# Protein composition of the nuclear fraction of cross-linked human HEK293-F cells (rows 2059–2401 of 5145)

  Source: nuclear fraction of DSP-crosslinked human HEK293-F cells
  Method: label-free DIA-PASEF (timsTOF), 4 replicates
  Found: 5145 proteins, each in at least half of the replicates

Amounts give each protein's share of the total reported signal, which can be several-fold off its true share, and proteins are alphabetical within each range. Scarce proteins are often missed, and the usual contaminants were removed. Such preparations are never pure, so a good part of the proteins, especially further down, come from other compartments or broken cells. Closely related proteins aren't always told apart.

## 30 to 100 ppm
gene	protein	usual location
ABCE1	ATP-binding cassette sub-family E member 1	cytoplasm and mitochondrion
ACACA	Acetyl-CoA carboxylase 1	cytoplasm and cytosol
ACAT1	Acetyl-CoA acetyltransferase, mitochondrial	mitochondrion
ACTR5	Actin-related protein 5	nucleus and cytoplasm
ACTR6	Actin-related protein 6	cytoplasm and cytoskeleton
ACTR8	Actin-related protein 8	nucleus and chromosome
ADSL	Adenylosuccinate lyase	
AGGF1	Angiogenic factor with G patch and FHA domains 1	cytoplasm and secreted
AHCYL1	S-adenosylhomocysteine hydrolase-like protein 1	endoplasmic reticulum and cytoplasm
AIMP1	Aminoacyl tRNA synthase complex-interacting multifunctional protein 1	nucleus and cytoplasm
AK2	Adenylate kinase 2, mitochondrial	mitochondrion
AKR1B1	Aldo-keto reductase family 1 member B1	cytoplasm
ALDH7A1	Alpha-aminoadipic semialdehyde dehydrogenase	cytoplasm and cytosol
AMBRA1	Activating molecule in BECN1-regulated autophagy protein 1	endoplasmic reticulum and cytoplasm
ANAPC1	Anaphase-promoting complex subunit 1	
ANAPC7	Anaphase-promoting complex subunit 7	cytoplasm and cytoskeleton
ANXA11	Annexin A11	cytoplasm and melanosome
ANXA6	Annexin A6	cytoplasm and melanosome
AP1B1	AP-1 complex subunit beta-1	Golgi and cytoplasmic vesicle
AP3D1	AP-3 complex subunit delta-1	cytoplasm and Golgi
ARF4	ADP-ribosylation factor 4	Golgi and membrane
ARFGAP2	ADP-ribosylation factor GTPase-activating protein 2	cytoplasm and Golgi
ARID1B	AT-rich interactive domain-containing protein 1B	nucleus
ARID4B	AT-rich interactive domain-containing protein 4B	nucleus and cytoplasm
ARL6IP6	ADP-ribosylation factor-like protein 6-interacting protein 6	nucleus
ATAD5	ATPase family AAA domain-containing protein 5	nucleus
ATP5PB	ATP synthase peripheral stalk subunit b, mitochondrial	mitochondrion
ATP6V0D1	V-type proton ATPase subunit d 1	membrane and lysosome
ATP6V1B2	V-type proton ATPase subunit B, brain isoform	apical cell membrane and melanosome
ATRIP	ATR-interacting protein	nucleus
BABAM2	BRISC and BRCA1-A complex member 2	cytoplasm and nucleus
BARD1	BRCA1-associated RING domain protein 1	nucleus
BIRC5	Baculoviral IAP repeat-containing protein 5	cytoplasm and nucleus
BLVRA	Biliverdin reductase A	cytoplasm and cytosol
BRD9	Bromodomain-containing protein 9	nucleus
BRWD3	Bromodomain and WD repeat-containing protein 3	
BZW2	eIF5-mimic protein 1	cytoplasm
CADM1	Cell adhesion molecule 1	cell membrane and synapse
CAND2	Cullin-associated NEDD8-dissociated protein 2	nucleus
CASP3	Caspase-3	cytoplasm
CC2D1B	Coiled-coil and C2 domain-containing protein 1B	nucleus
CCDC22	Coiled-coil domain-containing protein 22	endosome and cytoplasm
CD44	CD44 antigen	cell membrane and cell projection
CDC27	Cell division cycle protein 27 homolog	
CDCA7L	Cell division cycle-associated 7-like protein	cytoplasm and nucleus
CDCA8	Borealin	nucleus and nucleolus
CDK13	Cyclin-dependent kinase 13	nucleus
CDPF1	Cysteine-rich DPF motif domain-containing protein 1	
CECR2	Chromatin remodeling regulator CECR2	nucleus
CGGBP1	CGG triplet repeat-binding protein 1	nucleus
CHLSN	Protein cholesin	secreted
CLASP2	CLIP-associating protein 1	
CLINT1	Clathrin interactor 1	cytoplasm and perinuclear region
CLPB	Mitochondrial disaggregase	mitochondrion
CNOT1	CCR4-NOT transcription complex subunit 1	cytoplasm and p-body
COL2A1	Collagen alpha-1(II) chain	secreted and extracellular space
COPS7B	COP9 signalosome complex subunit 7b	cytoplasm and nucleus
CRTAP	Cartilage-associated protein	secreted and extracellular space
CTPS1	CTP synthase 1	cytoplasm and cytosol
CWC25	Pre-mRNA-splicing factor CWC25 homolog	nucleus
CXXC1	CXXC-type zinc finger protein 1	nucleus
CYFIP1	Cytoplasmic FMR1-interacting protein 1	cytoplasm and perinuclear region
DCTN1	Dynactin subunit 1	
DDA1	DET1- and DDB1-associated protein 1	
DDX19A	ATP-dependent RNA helicase DDX19A	cytoplasm and nucleus
DERPC	Decreased expression in renal and prostate cancer protein	nucleus
DHX33	ATP-dependent RNA helicase DHX33	nucleus and nucleolus
DHX37	Probable ATP-dependent RNA helicase DHX37	nucleus and nucleolus
DLD	Dihydrolipoyl dehydrogenase, mitochondrial	mitochondrion and nucleus
DLST	Dihydrolipoyllysine-residue succinyltransferase component of 2-oxoglutarate dehydrogenase complex, mitochondrial	mitochondrion and nucleus
DLX1	Homeobox protein DLX-1	nucleus
DLX5/DLX2	Homeobox protein DLX-5	nucleus
DNAAF5	Dynein axonemal assembly factor 5	cytoplasm and dynein axonemal particle
DNAJA3	DnaJ homolog subfamily A member 3, mitochondrial	mitochondrion and cytoplasm
DNAJB11	DnaJ homolog subfamily B member 11	endoplasmic reticulum
DNMT3A	DNA (cytosine-5)-methyltransferase 3A	nucleus and chromosome
DPYSL3	Dihydropyrimidinase-related protein 3	cytoplasm and cell projection
DROSHA	Ribonuclease 3	nucleus and nucleolus
DTNA	Dystrobrevin alpha	cytoplasm and synapse
ECH1	Delta(3,5)-Delta(2,4)-dienoyl-CoA isomerase, mitochondrial	mitochondrion and peroxisome
EFHD1	EF-hand domain-containing protein D1	mitochondrion
EIF2AK2	Interferon-induced, double-stranded RNA-activated protein kinase	cytoplasm and nucleus
EIF3K	Eukaryotic translation initiation factor 3 subunit K	nucleus and cytoplasm
EIF3M	Eukaryotic translation initiation factor 3 subunit M	cytoplasm
EIF4A2	Eukaryotic initiation factor 4A-II	
EIF4E	Eukaryotic translation initiation factor 4E	cytoplasm and p-body
EIF4G2	Eukaryotic translation initiation factor 4 gamma 2	
ELAVL2	ELAV-like protein 2	
ELOB	Elongin-B	nucleus
EMC1	ER membrane protein complex subunit 1	endoplasmic reticulum
EMC2	ER membrane protein complex subunit 2	endoplasmic reticulum
EMC6	ER membrane protein complex subunit 6	endoplasmic reticulum
EPN1	Epsin-1	cytoplasm and cell membrane
ERP29	Endoplasmic reticulum resident protein 29	endoplasmic reticulum and melanosome
ESRP2	Epithelial splicing regulatory protein 2	nucleus
ESYT2	Extended synaptotagmin-2	
EXOC2	Exocyst complex component 2	midbody and midbody ring
FAM120A	Constitutive coactivator of PPAR-gamma-like protein 1	cytoplasm and cell membrane
FAM120B	Constitutive coactivator of peroxisome proliferator-activated receptor gamma	nucleus
FAM162A	Protein FAM162A	mitochondrion
FAM83H	Protein FAM83H	cytoplasm and cytoskeleton
FARP1	FERM, ARHGEF and pleckstrin domain-containing protein 1	cell membrane and synapse
FBXL19	F-box/LRR-repeat protein 19	cytoplasm and nucleus
FKBP3	Peptidyl-prolyl cis-trans isomerase FKBP3	nucleus
FLII	Protein flightless-1 homolog	nucleus and cytoplasm
FOXP4	Forkhead box protein P4	nucleus
FTL	Ferritin light chain	cytoplasmic vesicle and autophagosome
G3BP2	Ras GTPase-activating protein-binding protein 2	cytoplasm and stress granule
GANAB	Neutral alpha-glucosidase AB	endoplasmic reticulum and Golgi
GCFC2	Intron Large complex component GCFC2	nucleus and nucleoplasm
GCLM	Glutamate--cysteine ligase regulatory subunit	
GCN1	Stalled ribosome sensor GCN1	cytoplasm
GEMIN4	Gem-associated protein 4	cytoplasm and nucleus
GEMIN5	Gem-associated protein 5	nucleus and nucleoplasm
GEMIN6	Gem-associated protein 6	nucleus and nucleoplasm
GK	Glycerol kinase	mitochondrion and nucleus
GLO1	Lactoylglutathione lyase	
GLRX3	Glutaredoxin-3	cytoplasm and cytosol
GNA11	Guanine nucleotide-binding protein subunit alpha-11	cell membrane and cytoplasm
GORASP2	Golgi reassembly-stacking protein 2	Golgi and endoplasmic reticulum
GPHN	Gephyrin	postsynaptic cell membrane and cell membrane
GSK3B	Glycogen synthase kinase-3 beta	cytoplasm and nucleus
GSR	Glutathione reductase, mitochondrial	mitochondrion and cytoplasm
GTSE1	G2 and S phase-expressed protein 1	cytoplasm and cytoskeleton
HADHB	Trifunctional enzyme subunit beta, mitochondrial	mitochondrion and endoplasmic reticulum
HAX1	HCLS1-associated protein X-1	mitochondrion and endoplasmic reticulum
HLA-A	HLA class I histocompatibility antigen, A alpha chain	cell membrane and endoplasmic reticulum
HMCES	Abasic site processing protein HMCES	chromosome
HSP90AB2P	Putative heat shock protein HSP 90-beta 2	cytoplasm
IDI1	Isopentenyl-diphosphate Delta-isomerase 1	peroxisome
ING5	Inhibitor of growth protein 5	nucleus and chromosome
INO80E	INO80 complex subunit E	nucleus
INTS12	Integrator complex subunit 12	nucleus
INTS4	Integrator complex subunit 4	nucleus and cytoplasm
INTS6	Integrator complex subunit 6	nucleus and chromosome
INTS8	Integrator complex subunit 8	nucleus and chromosome
IPO4	Importin-4	cytoplasm and nucleus
ISL2	Insulin gene enhancer protein ISL-2	nucleus
JARID2	Protein Jumonji	nucleus
KDM1B	Lysine-specific histone demethylase 2	nucleus and chromosome
KDM4B	Lysine-specific demethylase 4B	nucleus
KDM5A	Lysine-specific demethylase 5A	nucleus and nucleolus
KDM5C	Lysine-specific demethylase 5C	nucleus
KDM6A	Lysine-specific demethylase 6A	nucleus
KLHL7	Kelch-like protein 7	nucleus and cytoplasm
KNOP1	Lysine-rich nucleolar protein 1	nucleus and nucleolus
L1RE1	LINE-1 retrotransposable element ORF1 protein	nucleus and nucleolus
L3MBTL2	Lethal(3)malignant brain tumor-like protein 2	nucleus
L3MBTL3	Lethal(3)malignant brain tumor-like protein 3	nucleus
LIG1	DNA ligase 1	nucleus
LIMCH1	LIM and calponin homology domains-containing protein 1	cytoplasm and cytoskeleton
LMO7	LIM domain 7	
LRRC41	Leucine-rich repeat-containing protein 41	
MAN1A2	Mannosyl-oligosaccharide 1,2-alpha-mannosidase IB	Golgi
MAN2A1	Alpha-mannosidase 2	Golgi
MAP4	Microtubule-associated protein	
MAPK1	Mitogen-activated protein kinase 1	cytoplasm and cytoskeleton
MAPRE2	Microtubule-associated protein RP/EB family member 2	cytoplasm and cytoskeleton
MAZ	Myc-associated zinc finger protein	nucleus
MBIP	MAP3K12-binding inhibitory protein 1	nucleus and cytoplasm
MCM9	DNA helicase MCM9	nucleus and chromosome
MEIS1/MEIS2	Homeobox protein Meis1	nucleus
METTL14	N(6)-adenosine-methyltransferase non-catalytic subunit METTL14	nucleus
MMGT1	ER membrane protein complex subunit 5	endoplasmic reticulum and Golgi
MNX1	Motor neuron and pancreas homeobox protein 1	nucleus
MORF4L2	Mortality factor 4-like protein 2	nucleus
MOXD1	DBH-like monooxygenase protein 1	endoplasmic reticulum
MPP2	MAGUK p55 subfamily member 2	cytoplasm and cytoskeleton
MRPL18	Large ribosomal subunit protein uL18m	mitochondrion
MRPL27	Large ribosomal subunit protein bL27m	mitochondrion
MRPL39	Large ribosomal subunit protein mL39	mitochondrion
MRPL44	Large ribosomal subunit protein mL44	mitochondrion
MRPL45	Large ribosomal subunit protein mL45	mitochondrion
MRPL48	Large ribosomal subunit protein mL48	mitochondrion
MRPL53	Large ribosomal subunit protein mL53	mitochondrion
MRPL9	Large ribosomal subunit protein bL9m	mitochondrion
MRPS18B	Small ribosomal subunit protein mS40	mitochondrion
MRPS2	Small ribosomal subunit protein uS2m	mitochondrion
MRPS21	Small ribosomal subunit protein bS21m	mitochondrion
MRPS24	Small ribosomal subunit protein uS3m	mitochondrion
MRPS27	Small ribosomal subunit protein mS27	cytoplasm and mitochondrion
MRPS30	Large ribosomal subunit protein mL65	mitochondrion
MRPS9	Small ribosomal subunit protein uS9m	mitochondrion
MSI1	RNA-binding protein Musashi homolog 1	cytoplasm and nucleus
MYG1	MYG1 exonuclease	nucleus and nucleoplasm
MYO6	Unconventional myosin-VI	
NAGK	N-acetyl-D-glucosamine kinase	
NAPA	Alpha-soluble NSF attachment protein	cell membrane
NCOA6	Nuclear receptor coactivator 6	nucleus
NCOR2	Nuclear receptor corepressor 2	nucleus
NCR3LG1	Natural cytotoxicity triggering receptor 3 ligand 1	cell membrane
NDUFA7	NADH dehydrogenase [ubiquinone] 1 alpha subcomplex subunit 7	mitochondrion
NDUFB6	NADH dehydrogenase [ubiquinone] 1 beta subcomplex subunit 6	mitochondrion
NDUFC2	NADH dehydrogenase [ubiquinone] 1 subunit C2	mitochondrion
NME1	Nucleoside diphosphate kinase A	cytoplasm and nucleus
NPLOC4	Nuclear protein localization protein 4 homolog	cytoplasm and cytosol
NR2C1	Nuclear receptor subfamily 2 group C member 1	nucleus and pml body
NSD1	Histone-lysine N-methyltransferase, H3 lysine-36 specific	nucleus and chromosome
NTMT1	N-terminal Xaa-Pro-Lys N-methyltransferase 1	nucleus
OPA1	Dynamin-like GTPase OPA1, mitochondrial	
ORC4	Origin recognition complex subunit 4	nucleus
PACSIN3	Protein kinase C and casein kinase substrate in neurons protein 3	cytoplasm and cell membrane
PAIP1	Polyadenylate-binding protein-interacting protein 1	cytoplasm
PALLD	Palladin	cytoplasm and cytoskeleton
PAPSS1	Bifunctional 3'-phosphoadenosine 5'-phosphosulfate synthase 1	
PARP2	Poly [ADP-ribose] polymerase 2	nucleus and chromosome
PAXIP1	PAX-interacting protein 1	nucleus and chromosome
PBK	Lymphokine-activated killer T-cell-originated protein kinase	
PBX1	Pre-B-cell leukemia transcription factor 1	nucleus
PCGF1	Polycomb group RING finger protein 1	nucleus
PCM1	Pericentriolar material 1	
PDCD10	Programmed cell death protein 10	cytoplasm and Golgi
PDLIM3	PDZ and LIM domain protein 3	cytoplasm and myofibril
PDLIM7	PDZ and LIM domain protein 7	cytoplasm and cytoskeleton
PHF21A	PHD finger protein 21A	
PHF23	PHD finger protein 23	nucleus and cytoplasm
PKN2	Serine/threonine-protein kinase N2	cytoplasm and nucleus
PLOD1	Procollagen-lysine,2-oxoglutarate 5-dioxygenase 1	rough endoplasmic reticulum membrane
PLOD3	Multifunctional procollagen lysine hydroxylase and glycosyltransferase LH3	rough endoplasmic reticulum and endoplasmic reticulum
PLS1	Plastin-1	cytoplasm and cell projection
POLR1F	DNA-directed RNA polymerase I subunit RPA43	nucleus and nucleolus
POLR2F	DNA-directed RNA polymerases I, II, and III subunit RPABC2	
POLR2K	DNA-directed RNA polymerases I, II, and III subunit RPABC4	nucleus and nucleolus
POLR3A	DNA-directed RNA polymerase III subunit RPC1	nucleus and cytoplasm
POLR3E	DNA-directed RNA polymerase III subunit RPC5	nucleus
POU2F1	POU domain, class 2, transcription factor 1	nucleus
PPP2R5D	Serine/threonine-protein phosphatase 2A 56 kDa regulatory subunit delta isoform	cytoplasm and nucleus
PPP4R3A	Serine/threonine-protein phosphatase 4 regulatory subunit 3A	cytoplasm and cytoskeleton
PRPF39	Pre-mRNA-processing factor 39	nucleus
PRRC2A	Protein PRRC2A	cytoplasm and nucleus
PSMD10	26S proteasome non-ATPase regulatory subunit 10	cytoplasm and nucleus
PTCD3	Small ribosomal subunit protein mS39	mitochondrion
PTPRF	Receptor-type tyrosine-protein phosphatase F	membrane
PUM2	Pumilio homolog 2	cytoplasm and cytoplasmic granule
PYGL	Glycogen phosphorylase, liver form	cytoplasm and cytosol
PYGO2	Pygopus homolog 2	nucleus
QRICH1	Transcriptional regulator QRICH1	nucleus and cytoplasm
RAB11B	Ras-related protein Rab-11B	recycling endosome membrane and cytoplasmic vesicle
RAB8A	Ras-related protein Rab-8A	cell membrane and Golgi
RANBP9	Ran-binding protein 9	cytoplasm and nucleus
RB1	Retinoblastoma-associated protein	nucleus and cytoplasm
RBM23	Probable RNA-binding protein 23	nucleus
RBPMS	RNA-binding protein with multiple splicing	nucleus and cytoplasm
REXO4	RNA exonuclease 4	nucleus and nucleolus
RFTN1	Raftlin	cell membrane and cytoplasm
RHOT1	Mitochondrial Rho GTPase 1	mitochondrion
RIMOC1	RAB7A-interacting MON1-CCZ1 complex subunit 1	cytoplasm and cytosol
RNPC3	RNA-binding region-containing protein 3	nucleus
RNPEP	Aminopeptidase B	secreted
RO60	RNA-binding protein RO60	cytoplasm
ROCK1	Rho-associated protein kinase 1	cytoplasm and cytoskeleton
RPP40	Ribonuclease P protein subunit p40	nucleus and nucleolus
RTCA	RNA 3'-terminal phosphate cyclase	nucleus and nucleoplasm
SAMD1	Sterile alpha motif domain-containing protein 1	nucleus and chromosome
SDCBP	Syntenin-1	cell junction and focal adhesion
SDHB	Succinate dehydrogenase [ubiquinone] iron-sulfur subunit, mitochondrial	mitochondrion
SEC24B	Protein transport protein Sec24B	cytoplasmic vesicle and copii-coated vesicle membrane
SHMT1	Serine hydroxymethyltransferase, cytosolic	cytoplasm
SIX1	Homeobox protein SIX1	nucleus and cytoplasm
SKI	Ski oncogene	nucleus
SLAIN1	SLAIN motif-containing protein 1	cytoplasm and cytoskeleton
SLC1A5	Neutral amino acid transporter B(0)	cell membrane and melanosome
SLC25A12	Electrogenic aspartate/glutamate antiporter SLC25A12, mitochondrial	mitochondrion
SLC35B2	Adenosine 3'-phospho 5'-phosphosulfate transporter 1	Golgi
SLX9	Ribosome biogenesis protein SLX9 homolog	nucleus and nucleolus
SMAD3	Mothers against decapentaplegic homolog 3	cytoplasm and nucleus
SMAD5	Mothers against decapentaplegic homolog 5	cytoplasm and nucleus
SMARCD3	SWI/SNF-related matrix-associated actin-dependent regulator of chromatin subfamily D member 3	nucleus
SMC1B	Structural maintenance of chromosomes protein 1B	nucleus and chromosome
SNX3	Sorting nexin-3	early endosome and cytoplasmic vesicle
SOAT1	Sterol O-acyltransferase 1	endoplasmic reticulum
SPIN1	Spindlin-1	nucleus and nucleolus
SRC	Proto-oncogene tyrosine-protein kinase Src	cell membrane and mitochondrion
SRP68	Signal recognition particle subunit SRP68	cytoplasm and nucleus
SRPRB	Signal recognition particle receptor subunit beta	endoplasmic reticulum
STAM	Signal transducing adapter molecule 1	cytoplasm and early endosome membrane
STRN4	Striatin-4	cytoplasm
STX7	Syntaxin-7	early endosome membrane
SUDS3	Sin3 histone deacetylase corepressor complex component SDS3	nucleus
SULT1A1	Sulfotransferase 1A1	cytoplasm
SUPT20H	Transcription factor SPT20 homolog	nucleus
SUPT7L	STAGA complex 65 subunit gamma	nucleus
SYK	Tyrosine-protein kinase SYK	cell membrane and cytoplasm
TAF12	Transcription initiation factor TFIID subunit 12	nucleus
TAF5	Transcription initiation factor TFIID subunit 5	nucleus
TBCA	Tubulin-specific chaperone A	cytoplasm and cytoskeleton
TBL2	Transducin beta-like protein 2	
TDP2	Tyrosyl-DNA phosphodiesterase 2	nucleus and pml body
TEAD1	Transcriptional enhancer factor TEF-1	nucleus
TICRR	Treslin	nucleus
TIMELESS	Protein timeless homolog	nucleus and chromosome
TIPIN	TIMELESS-interacting protein	cytoplasm and nucleus
TMA7	Translation machinery-associated protein 7	
TMED4	Transmembrane emp24 domain-containing protein 4	endoplasmic reticulum
TMEM126A	Transmembrane protein 126A	mitochondrion
TMEM209	Transmembrane protein 209	membrane and nucleus
TMX1	Thioredoxin-related transmembrane protein 1	endoplasmic reticulum and mitochondrion
TNPO3	Transportin-3	nucleus and cytoplasm
TNRC18	Trinucleotide repeat-containing gene 18 protein	
TOP3A	DNA topoisomerase 3-alpha	mitochondrion
TRIM65	E3 ubiquitin-protein ligase TRIM65	cytoplasm
TRIP11	Thyroid receptor-interacting protein 11	Golgi and cytoplasm
TRMT112	Multifunctional methyltransferase subunit TRM112-like protein	nucleus and nucleoplasm
TSEN54	tRNA-splicing endonuclease subunit Sen54	nucleus and nucleolus
TUBB2B	Tubulin beta-2B chain	cytoplasm and cytoskeleton
TUFM	Elongation factor Tu, mitochondrial	mitochondrion
TWF2	Twinfilin-2	cytoplasm and cytoskeleton
UACA	Uveal autoantigen with coiled-coil domains and ankyrin repeats	nucleus and cytoplasm
UBE2E1	Ubiquitin-conjugating enzyme E2 E1	nucleus
UBE2V2	Ubiquitin-conjugating enzyme E2 variant 2	
UBN2	Ubinuclein-2	
UBQLN2	Ubiquilin-2	cytoplasm and nucleus
UBXN7	UBX domain-containing protein 7	nucleus
UGDH	UDP-glucose 6-dehydrogenase	
UNC45A	Protein unc-45 homolog A	cytoplasm and perinuclear region
UPP1	Uridine phosphorylase 1	
USP42	Ubiquitin carboxyl-terminal hydrolase 42	
UTP25	U3 small nucleolar RNA-associated protein 25 homolog	nucleus and nucleolus
VANGL1	Vang-like protein 1	cell membrane
VAPA	Vesicle-associated membrane protein-associated protein A	endoplasmic reticulum and cell membrane
VAPB	Vesicle-associated membrane protein-associated protein B/C	endoplasmic reticulum
VASP	Vasodilator-stimulated phosphoprotein	cytoplasm and cytoskeleton
VPS16	Vacuolar protein sorting-associated protein 16 homolog	late endosome membrane and lysosome
VPS4A	Vacuolar protein sorting-associated protein 4A	late endosome membrane and midbody
WASHC4	WASH complex subunit 4	early endosome
WDR48	WD repeat-containing protein 48	nucleus and cytoplasm
WDR74	WD repeat-containing protein 74	nucleus and nucleolus
WFS1	Wolframin	endoplasmic reticulum and cytoplasmic vesicle
XIAP	E3 ubiquitin-protein ligase XIAP	cytoplasm and nucleus
YEATS4	YEATS domain-containing protein 4	nucleus
YES1	Tyrosine-protein kinase Yes	cell membrane and cytoplasm
ZBTB10	Zinc finger and BTB domain-containing protein 10	nucleus
ZCCHC17	Zinc finger CCHC domain-containing protein 17	nucleus and nucleolus
ZCRB1	Zinc finger CCHC-type and RNA-binding motif-containing protein 1	nucleus and nucleoplasm
ZKSCAN1	Zinc finger protein with KRAB and SCAN domains 1	nucleus
ZMAT2	Zinc finger matrin-type protein 2	nucleus
ZMIZ1	Zinc finger MIZ domain-containing protein 1	nucleus and nucleoplasm
ZMIZ2	Zinc finger MIZ domain-containing protein 2	nucleus
ZNF131	Zinc finger protein 131	nucleus
ZNF512B	Zinc finger protein 512B	nucleus
ZNF574	Zinc finger protein 574	nucleus
ZNF644	Zinc finger protein 644	nucleus
ZW10	Centromere/kinetochore protein zw10 homolog	cytoplasm and endoplasmic reticulum